FCSK, Fucose kinase in Equus caballus

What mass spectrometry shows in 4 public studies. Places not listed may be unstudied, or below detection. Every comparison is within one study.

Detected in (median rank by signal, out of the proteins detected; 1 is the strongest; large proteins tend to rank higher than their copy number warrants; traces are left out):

- right atrium; #1100 of 3000 (1 study)
- left ventricle; #1000 of 2700 (1 study)
- left atrium; #1100 of 2800 (2 studies, 940 to 1200)
- deep digital flexor tendon; #2300 of 3900 (1 study)
- articular cartilage; #2100 of 3000 (1 study)